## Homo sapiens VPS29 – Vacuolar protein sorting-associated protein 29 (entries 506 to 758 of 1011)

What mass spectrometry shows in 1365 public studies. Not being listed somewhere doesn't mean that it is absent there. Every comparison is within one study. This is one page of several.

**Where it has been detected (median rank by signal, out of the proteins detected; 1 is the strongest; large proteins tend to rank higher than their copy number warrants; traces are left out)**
* iPSC-derived podocytes; no. 1100 of 3400 (1 study)
* HEK293T cells (Homo sapiens with Severe acute respiratory syndrome coronavirus 2); no. 1400 of 5200 (1 study)
* Hs68 cells; no. 660 of 1200 (1 study)
* HGEK-16 gingival keratinocytes (Homo sapiens with Aggregatibacter aphrophilus with Aggregatibacter actinomycetemcomitans); no. 1100 of 3300 (1 study)
* HGEK-16 gingival keratinocytes (Homo sapiens with Aggregatibacter aphrophilus); no. 1100 of 3300 (1 study)
* pancreas; no. 1300 of 4500 (5 studies, 1300 to 2100)
* metastatic pancreatic ductal adenocarcinoma tumor; no. 1600 of 7000 (1 study)
* HSMM-C3 cells; no. 1300 of 4100 (1 study)
* bone marrow stromal stem cells; no. 1200 of 3700 (1 study)
* astrocytes; no. 1200 of 4000 (3 studies, 820 to 1300)
* MDA-MB-231 cells; no. 1300 of 4500 (37 studies, middle half 910 to 1500)
* midbrain organoids; no. 1300 of 4400 (2 studies, 1100 to 1500)
* MKL-1 cells (Homo sapiens with Merkel cell polyomavirus); no. 1200 of 3900 (1 study)
* ReN-derived astrocytes; no. 950 of 2300 (1 study)
* muscle-tendon tissue; no. 1100 of 3000 (1 study)
* brainstem organoids; no. 1100 of 3000 (1 study)
* SUIT-2 cells; no. 950 of 2300 (2 studies, 930 to 970)
* HK-2 cells (Homo sapiens with Severe acute respiratory syndrome coronavirus 2); no. 1300 of 4300 (1 study)
* SK-N-BE(2) cells (Homo sapiens with Human alphaherpesvirus 3); no. 1500 of 5600 (1 study)
* iPSC-derived neural cells; no. 1800 of 8300 (1 study)
* Huh7 cells (Homo sapiens with SARS coronavirus); no. 1600 of 6500 (1 study)
* HEL cells; no. 1500 of 5500 (1 study)
* 786-O cells; no. 930 of 2200 (1 study)
* tear fluid; no. 1100 of 3000 (5 studies, 410 to 1200)
* LPS141 cells; no. 1600 of 6600 (1 study)
* CD4+ CAR-T cells; no. 1400 of 5100 (1 study)
* osteoblasts; no. 1700 of 7100 (1 study)
* glioblastoma tumor; no. 1100 of 3100 (1 study)
* HCT116 cells; no. 1500 of 5300 (33 studies, middle half 1200 to 1800)
* SK-N-SH cells (Homo sapiens with Severe acute respiratory syndrome coronavirus 2); no. 1400 of 4600 (1 study)
* PC-3 and PC-3M cells; no. 1000 of 2600 (1 study)
* HFFF-TERT fibroblasts (Homo sapiens with Vaccinia virus); no. 1700 of 6900 (2 studies, 1300 to 2100)
* RPMI-8226 cells; no. 1600 of 6200 (2 studies, 1400 to 1800)
* kidney cortex; no. 1400 of 4600 (2 studies, 1200 to 1600)
* A1847 cells; no. 1300 of 4400 (1 study)
* OMM2.5 cells; no. 1200 of 3400 (1 study)
* OE19 cells; no. 1200 of 3200 (1 study)
* H1944 cells; no. 1000 of 2700 (1 study)
* HaCaT cells (Homo sapiens with Human alphaherpesvirus 1); no. 1500 of 5800 (1 study)
* rectal cancer; no. 1300 of 4000 (1 study)
* HFFF-TERT fibroblasts; no. 1700 of 6900 (2 studies, 1200 to 2200)
* MelJuSo cells; no. 1500 of 5000 (2 studies, 1400 to 1500)
* BE(2)-C cells; no. 1500 of 5400 (2 studies, 1400 to 1600)
* placental villi (Homo sapiens with Zika virus); no. 1200 of 3200 (1 study)
* HGEK-16 gingival keratinocytes (Homo sapiens with Aggregatibacter actinomycetemcomitans); no. 1200 of 3300 (1 study)
* pericytes (Homo sapiens with Human immunodeficiency virus 1 with Severe acute respiratory syndrome coronavirus 2); no. 1700 of 6500 (1 study)
* A549-hACE2 cells (Homo sapiens with Severe acute respiratory syndrome coronavirus 2); no. 1700 of 6700 (1 study)
* endometrium; no. 1300 of 4000 (1 study)
* pancreatic tumor epithelium; no. 1200 of 3200 (1 study)
* KMS-34 cells; no. 1400 of 4700 (1 study)
* cardiac organoids; no. 1500 of 5200 (2 studies, 1200 to 1800)
* BxPC-3 cells; no. 1000 of 2400 (1 study)
* coronary artery smooth muscle cells; no. 1300 of 3600 (2 studies, 1100 to 1400)
* LUHMES cells; no. 1400 of 4700 (2 studies, 1200 to 1600)
* UM-UC-3 cells; no. 1400 of 4100 (2 studies, 1300 to 1400)
* kidney organoids; no. 1300 of 3800 (2 studies, 1100 to 1500)
* placental villi; no. 1200 of 3200 (1 study)
* CFPAC-1 cells; no. 980 of 2200 (2 studies, 940 to 1000)
* skin tumor; no. 1700 of 6500 (1 study)
* T cells; no. 1300 of 3700 (7 studies, 580 to 2100)
* blastocyst; no. 1600 of 5800 (1 study)
* SeAx cells; no. 1200 of 3500 (1 study)
* H9 embryonic stem cells; no. 1400 of 4600 (1 study)
* SNU-387 cells; no. 1700 of 6300 (2 studies, 970 to 2400)
* SQ20B cells; no. 1200 of 3200 (1 study)
* hepatocytes; no. 1400 of 4100 (7 studies, 1100 to 2000)
* astrocytes (Homo sapiens with Human immunodeficiency virus 1 with Severe acute respiratory syndrome coronavirus 2); no. 1600 of 5600 (1 study)
* RKO cells; no. 1500 of 5200 (9 studies, middle half 1400 to 1800)
* infrarenal aorta; no. 1000 of 2300 (1 study)
* macrophages; no. 1300 of 3600 (2 studies, 960 to 1600)
* MCF7-TR cells; no. 1200 of 3100 (1 study)
* esophageal epithelium; no. 1100 of 2500 (1 study)
* CD8+ CAR-T cells; no. 1700 of 6400 (1 study)
* left ventricle myocardium; no. 1100 of 2700 (2 studies, 900 to 1300)
* NCI-H1650 cells; no. 1200 of 3300 (1 study)
* cortical organoids; no. 1500 of 4900 (4 studies, 1100 to 3200)
* tear fluid and conjunctival cells; no. 710 of 1100 (1 study)
* blood platelets; no. 1100 of 2600 (4 studies, 660 to 1300)
* PEO1 cells; no. 1700 of 6300 (1 study)
* HGEK-16 gingival keratinocytes; no. 1200 of 3100 (1 study)
* mesangial cells; no. 1800 of 6800 (1 study)
* TIG-3 cells; no. 1800 of 6700 (1 study)
* left ventricle; no. 1500 of 5000 (5 studies, 1100 to 1900)
* ARPE-19 cells; no. 1800 of 6600 (2 studies, 1700 to 1800)
* surgical drain fluid; no. 890 of 1700 (1 study)
* Caki-2 cells; no. 1200 of 3300 (1 study)
* urothelial tumor cells; no. 1300 of 3700 (1 study)
* BT40 cells; no. 1500 of 4600 (1 study)
* HFFF-TERT fibroblasts (Homo sapiens with human cytomegalovirus); no. 1900 of 7300 (1 study)
* embryonic stem cells; no. 1800 of 7100 (6 studies, 900 to 2700)
* vertebra; no. 1700 of 5700 (1 study)
* MM.1S cells; no. 1600 of 5600 (8 studies, middle half 940 to 2200)
* OE33 cells; no. 1500 of 4600 (2 studies, 1300 to 1600)
* skeletal muscle; no. 1200 of 3200 (7 studies, 920 to 3400)
* podocytes; no. 1100 of 2700 (2 studies, 1100 to 1200)
* bone marrow stromal cells; no. 1200 of 2800 (2 studies, 790 to 1600)
* renal proximal tubular epithelial cells; no. 1900 of 7500 (1 study)
* oral squamous cell carcinoma tissue; no. 910 of 1700 (1 study)
* upper respiratory tract swabs (Homo sapiens with Severe acute respiratory syndrome coronavirus 2); no. 770 of 1200 (1 study)
* neural stem cell spheroids; no. 1100 of 2600 (1 study)
* renal proximal tubular epithelial cells (Homo sapiens with BK polyomavirus); no. 1900 of 7500 (1 study)
* hTERT-BJ-5ta fibroblasts; no. 1100 of 2300 (1 study)
* liver; no. 1500 of 4700 (20 studies, middle half 1400 to 1800)
* primary hepatocytes; no. 1600 of 4900 (3 studies, 1200 to 1800)
* pericytes (Homo sapiens with Severe acute respiratory syndrome coronavirus 2); no. 1800 of 6500 (1 study)
* HMEC-1 cells; no. 1300 of 3300 (1 study)
* appendix; no. 1000 of 2000 (1 study)
* iPSC-derived cortical neurons; no. 1600 of 5500 (2 studies, 1600 to 1700)
* HMC3 cells; no. 2000 of 8100 (2 studies, 1300 to 2700)
* H226 cells; no. 1300 of 3100 (1 study)
* urothelial tumoroids; no. 1400 of 3800 (1 study)
* BEAS-2B cells; no. 1100 of 2500 (3 studies, 500 to 1400)
* hepatocyte spheroids; no. 1300 of 3200 (3 studies, 1100 to 1400)
* pancreatic tumor stroma; no. 980 of 1900 (1 study)
* left atrium; no. 1600 of 5300 (1 study)
* HBEC3-KT cells; no. 1500 of 4600 (1 study)
* prostate cancer cells; no. 2100 of 8400 (2 studies, 1000 to 3100)
* jejunal enterocytes; no. 1800 of 6200 (1 study)
* jejunal enteroids; no. 1900 of 6700 (1 study)
* 293T cells; no. 1700 of 5400 (2 studies, 870 to 2500)
* SEM cells; no. 2100 of 8100 (1 study)
* intestinal epithelial cell monolayers; no. 1700 of 5500 (1 study)
* SUP-T1 cells; no. 1200 of 2700 (2 studies)
* exocrine pancreas parenchyma; no. 1100 of 2500 (1 study)
* cortical neurons; no. 1100 of 2200 (1 study)
* tonsil; no. 1400 of 3600 (2 studies, 1100 to 1600)
* HepAD38 cells; no. 1500 of 4400 (1 study)
* iPSC-derived cardiomyocyte differentiation culture; no. 1500 of 4400 (1 study)
* iPSC-derived neural stem cells (Homo sapiens with Dengue virus); no. 880 of 1500 (1 study)
* SCC-25 cells; no. 1300 of 3300 (1 study)
* HEK293A cells; no. 1500 of 4400 (1 study)
* dentate gyrus; no. 1600 of 4900 (1 study)
* TT cells; no. 2100 of 8100 (1 study)
* fibroblasts (Homo sapiens with Human betaherpesvirus 5); no. 1900 of 6900 (1 study)
* U2OS cells; no. 1700 of 5200 (18 studies, middle half 1100 to 2100)
* retinal pigment epithelium; no. 1900 of 7100 (1 study)
* colorectal adenoma; no. 1700 of 5200 (2 studies, 1100 to 2200)
* HFFF-TERT fibroblasts (Homo sapiens with Human betaherpesvirus 5); no. 1900 of 7000 (2 studies, 1600 to 2200)
* CD4+ T cells; no. 2000 of 7700 (3 studies, 1500 to 2600)
* breast tumor; no. 1600 of 4600 (5 studies, 1500 to 2600)
* gingiva; no. 890 of 1400 (1 study)
* glomerulus; no. 1000 of 1800 (2 studies, 990 to 1000)
* stem cell-derived cardiomyocyte aggregates; no. 1500 of 4000 (1 study)
* Flp-In T-REx 293 cells; no. 2100 of 8300 (1 study)
* HPAC cells; no. 1200 of 2400 (3 studies, 1000 to 1600)
* ovarian carcinoma; no. 1600 of 4400 (1 study)
* KARPAS-45 cells; no. 1400 of 3400 (1 study)
* cortical plate; no. 1200 of 2600 (1 study)
* ascending colon; no. 1100 of 2300 (1 study)
* frontal lobe; no. 1300 of 3000 (1 study)
* HK-2 cells; no. 1600 of 4600 (2 studies, 850 to 2400)
* MM6 cells; no. 1800 of 5900 (1 study)
* 2102Ep cells; no. 1400 of 3200 (1 study)
* bronchoalveolar lavage fluid; no. 1600 of 4600 (1 study)
* CHLA-266 cells; no. 1300 of 2700 (1 study)
* LOUCY cells; no. 1500 of 3600 (1 study)
* iPSC-derived neural stem cells; no. 930 of 1500 (1 study)
* lymph node; no. 1100 of 2000 (1 study)
* HSB-2 cells; no. 1400 of 3300 (1 study)
* CaOV3 cells; no. 1700 of 5000 (1 study)
* Expi293F cells; no. 1400 of 3400 (1 study)
* Caki-1 cells; no. 1100 of 2200 (3 studies, 480 to 1200)
* oral squamous cell carcinoma; no. 1600 of 4600 (1 study)
* colon submucosa/wall; no. 1300 of 3000 (1 study)
* AC16 cells (Homo sapiens with Severe acute respiratory syndrome coronavirus 2); no. 1600 of 4400 (1 study)
* LNCaP-abl cells; no. 1100 of 1900 (1 study)
* GP2d cells; no. 1900 of 6200 (1 study)
* triple-negative breast cancer cells; no. 1200 of 2300 (1 study)
* LN-229 cells; no. 1300 of 2900 (1 study)
* iPSC-derived neural stem cells (Homo sapiens with Zika virus); no. 960 of 1500 (1 study)
* C-28/I2 cells; no. 1500 of 3800 (1 study)
* SK-MEL-28 cells; no. 2100 of 7000 (2 studies, 1800 to 2300)
* RERF-LC-KJ cells; no. 1400 of 3300 (1 study)
* 1321N1 cells; no. 2600 of 11000 (1 study)
* low-grade serous ovarian cancer cells; no. 1400 of 3400 (1 study)
* Huh7 cells (Homo sapiens with MERS coronavirus); no. 2100 of 6900 (1 study)
* ocular surface; no. 1000 of 1600 (1 study)
* MEL202 R625G-DEG cells; no. 2200 of 7900 (1 study)
* P12-ICHIKAWA cells; no. 1500 of 3300 (1 study)
* NT2-D1 cells; no. 1800 of 4800 (1 study)
* myocardium; no. 1400 of 2800 (1 study)
* MOLT-4 cells; no. 1900 of 5600 (2 studies, 1200 to 2600)
* Burkitt lymphoma tumor; no. 1800 of 4900 (1 study)
* skeletal muscle myotubes; no. 1500 of 3400 (2 studies, 1200 to 1800)
* right atrium; no. 1800 of 5200 (2 studies, 1600 to 2100)
* SW480 and SW620 cells; no. 1500 of 3700 (1 study)
* pluripotent stem cells; no. 1900 of 5600 (1 study)
* RT-112 cells; no. 1300 of 2600 (2 studies, 1200 to 1300)
* CCRF-CEM cells; no. 1500 of 3600 (1 study)
* cancer-associated fibroblasts; no. 2100 of 6700 (2 studies, 1600 to 2600)
* sputum; no. 1200 of 2200 (2 studies, 750 to 1700)
* ABC-1 cells; no. 1500 of 3300 (1 study)
* bone marrow plasma cells; no. 1800 of 4900 (2 studies, 950 to 2700)
* hCMEC/D3 cells; no. 1900 of 5500 (2 studies)
* fibroblastic foci; no. 1400 of 2700 (1 study)
* MOLT-16 cells; no. 1500 of 3400 (1 study)
* WM-266-4 cells; no. 1300 of 2500 (1 study)
* ovarian clear cell carcinoma cells; no. 2000 of 6100 (1 study)
* LNCaP AI cells; no. 2200 of 6700 (1 study)
* Mono-Mac-6 cells; no. 2000 of 6000 (1 study)
* NUGC cells; no. 1200 of 2200 (1 study)
* ALL-SIL cells; no. 1500 of 3300 (1 study)
* prostate; no. 1300 of 2500 (3 studies, 970 to 1500)
* cerebellar cortex; no. 1000 of 1500 (1 study)
* thyroid; no. 1200 of 2000 (2 studies, 1100 to 1300)
* high-grade glioma; no. 1600 of 3500 (2 studies, 1500 to 1700)
* RD cells (Homo sapiens with Enterovirus A71); no. 1400 of 2600 (1 study)
* MDA-MB-436 cells; no. 1100 of 1600 (1 study)
* cardiac microtissue; no. 1500 of 3300 (1 study)
* ventricular zone; no. 1400 of 2600 (1 study)
* 3D bone model; no. 1600 of 3300 (1 study)
* jejunal mucosa; no. 2200 of 6400 (1 study)
* MKN cells; no. 1300 of 2200 (1 study)
* 1BR3-hTERT cells; no. 2300 of 7400 (1 study)
* PANC-1 and stellate cell co-culture; no. 1300 of 2200 (1 study)
* cholangiocytes; no. 2300 of 7500 (1 study)
* honeycomb cyst airway; no. 1600 of 3500 (1 study)
* internal thoracic artery endothelial cells; no. 1500 of 3000 (1 study)
* HSC-6 cells; no. 1600 of 3200 (1 study)
* cultured breast cell line; no. 2300 of 6900 (1 study)
* small airway; no. 1400 of 2600 (1 study)
* K029A cells; no. 2200 of 6600 (1 study)
* 451Lu cells; no. 1700 of 4000 (1 study)
* proximal tubular epithelial cells; no. 2200 of 6400 (1 study)
* OKF6/TERT1 cells; no. 1800 of 4100 (1 study)
* craniopharyngioma; no. 1700 of 3600 (1 study)
* PEER cells; no. 1600 of 3400 (1 study)
* HLE-B3 cells; no. 1900 of 4600 (1 study)
* HCT-15 cells; no. 2200 of 5900 (2 studies, 1100 to 3300)
* iris; no. 1500 of 2800 (1 study)
* HFE cells; no. 1200 of 1700 (1 study)
* KURAMOCHI cells; no. 2000 of 5100 (1 study)
* NCI-H1568 cells; no. 2400 of 7200 (1 study)
* bladder cancer cell lines; no. 2000 of 4900 (1 study)
* UMRC-2 cells; no. 1400 of 2400 (1 study)
* 293T cells (Homo sapiens with Severe acute respiratory syndrome coronavirus 2); no. 2500 of 7600 (1 study)
* Huh-7 Lunet cells; no. 1500 of 2700 (1 study)
* epithelium overlying fibroblastic foci; no. 1500 of 2500 (1 study)
* MRC-5 cells; no. 1700 of 3500 (1 study)
* UPMD2 cells; no. 1600 of 3200 (1 study)
* C1R cells; no. 1400 of 2200 (1 study)
* WPMY-1 cells; no. 1600 of 3100 (1 study)
* Huh7 cells (Homo sapiens with Severe acute respiratory syndrome coronavirus 2); no. 2300 of 5900 (2 studies, 1700 to 2900)
* urothelial cells; no. 2600 of 7500 (1 study)
* urothelial cells (Homo sapiens with BK polyomavirus); no. 2600 of 7500 (1 study)
* HPB-ALL cells; no. 1700 of 3200 (1 study)
* myospheres; no. 1500 of 2500 (1 study)
* naive pluripotent stem cells; no. 2000 of 4300 (1 study)
* RC-K8 cells; no. 2700 of 7800 (1 study)
* meninges; no. 1600 of 2800 (2 studies, 1400 to 1800)
* CD8+ T cells; no. 1600 of 2600 (3 studies, 730 to 1700)
* kidney tubulointerstitium; no. 2500 of 6800 (1 study)
* thymus; no. 1700 of 3100 (1 study)